## Targeted plasma metabolites and lipids in premenopausal women without depressive symptoms

Fasting blood plasma was taken from premenopausal women who scored as free of depressive symptoms on the Beck Depression Inventory. A targeted triple-quadrupole LC-MS panel measured phospholipids, sphingomyelins, amino acids, acylcarnitines, organic acids, nucleosides and oxylipins.

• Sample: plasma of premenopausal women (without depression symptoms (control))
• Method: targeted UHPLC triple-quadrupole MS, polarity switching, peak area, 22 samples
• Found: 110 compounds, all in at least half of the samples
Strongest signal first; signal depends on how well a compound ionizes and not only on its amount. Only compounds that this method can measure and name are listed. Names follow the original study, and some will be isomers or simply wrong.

| Name | Seen in |
| --- | --- |
| PC 16:0_18:2 | 22/22 |
| PC 18:0_18:2 | 22/22 |
| PC 38:4 | 22/22 |
| PC 20:4_16:0 | 22/22 |
| SM 18:1;O2/16:0 | 22/22 |
| PC 18:1_18:0 | 22/22 |
| PC 38:6 | 22/22 |
| PC 18:1_14:0 | 22/22 |
| LPC 16:0 | 22/22 |
| SM 34:2 | 22/22 |
| PC 18:0_14:0 | 22/22 |
| SM 36:2;O2 | 22/22 |
| SM 42:2;O2 | 18/22 |
| Leucine | 22/22 |
| PC 16:0/14:0 | 22/22 |
| LPC 18:1 | 22/22 |
| LPC 18:0 | 22/22 |
| LPC O-16:0 | 22/22 |
| PC 16:1_16:1 | 22/22 |
| Glutamine | 22/22 |
| Arachidonic acid | 22/22 |
| Glutathione | 22/22 |
| Lysine | 22/22 |
| Valine | 22/22 |
| Phenylalanine | 22/22 |
| Arginine | 22/22 |
| DHA | 22/22 |
| Lactic acid | 22/22 |
| Histidine | 22/22 |
| Proline | 22/22 |
| Alanine | 22/22 |
| Tryptophan | 22/22 |
| CAR 2:0 | 22/22 |
| Adenosine | 22/22 |
| Isoleucine | 22/22 |
| Carnitine | 22/22 |
| Creatinine | 22/22 |
| Uric acid | 22/22 |
| Glutamic acid | 22/22 |
| Threonine | 22/22 |
| Tyrosine | 22/22 |
| SM 18:1;O2/24:0 | 22/22 |
| Creatine | 22/22 |
| CAR 3:0 | 22/22 |
| Citrulline | 22/22 |
| CAR 4:0 | 22/22 |
| CAR 10:0 | 22/22 |
| CAR 16:0 | 22/22 |
| Ornithine | 22/22 |
| Serine | 22/22 |
| Guanosine | 22/22 |
| Choline | 22/22 |
| Isocitric acid | 22/22 |
| LPC 24:0 | 22/22 |
| TMAO | 22/22 |
| Taurine | 22/22 |
| LPC 17:1 | 22/22 |
| Glycine | 22/22 |
| 9,10-DiHOME | 22/22 |
| CAR 5:0 | 19/22 |
| Methionine | 22/22 |
| CAR 12:0 | 22/22 |
| 5-HETE | 22/22 |
| CAR 14:0 | 22/22 |
| ADMA | 22/22 |
| 2-Aminobutyric acid | 22/22 |
| Asparagine | 22/22 |
| NAE 18:1 | 22/22 |
| Aspartic acid | 22/22 |
| Uridine | 22/22 |
| EPA | 22/22 |
| CAR 6:0 | 22/22 |
| 13-HODE | 22/22 |
| LPC 22:0 | 22/22 |
| 12,13-DiHOME | 22/22 |
| Kynurenine | 22/22 |
| Succinic acid | 22/22 |
| CAR 8:0 | 21/22 |
| Hypoxanthine | 21/22 |
| 9-HODE | 22/22 |
| AMP | 22/22 |
| CAR 18:0 | 22/22 |
| Dimethylglycine | 22/22 |
| 20-Carboxy-arachidonic acid | 22/22 |
| 2-Oxoglutaric acid | 22/22 |
| 13-KODE | 22/22 |
| Fumaric acid | 22/22 |
| Pantothenic acid | 22/22 |
| 9-HpODE | 22/22 |
| 13-HpODE | 22/22 |
| Glutathione disulfide | 22/22 |
| NAE 20:4 | 22/22 |
| 4-Hydroxyproline | 19/22 |
| 5-HEPE | 22/22 |
| Malic acid | 21/22 |
| 11-HETE | 22/22 |
| Cysteine | 19/22 |
| Cystine | 21/22 |
| 9-KODE | 22/22 |
| 12-HETE | 21/22 |
| 14,15-DHET | 22/22 |
| 15-HETE | 22/22 |
| Kynurenic acid | 22/22 |
| 11,12-DHET | 20/22 |
| 5,15-DiHETE | 19/22 |
| 8-HETE | 18/22 |
| 6-trans-LTB4 | 16/22 |
| LTB4 | 18/22 |
| 9-HOTrE | 18/22 |
| 5,6-DHET | 13/22 |

The most intense signals are plasma phosphatidylcholines and sphingomyelin SM 18:1;O2/16:0, with lysophosphatidylcholines and the branched-chain amino acid leucine next.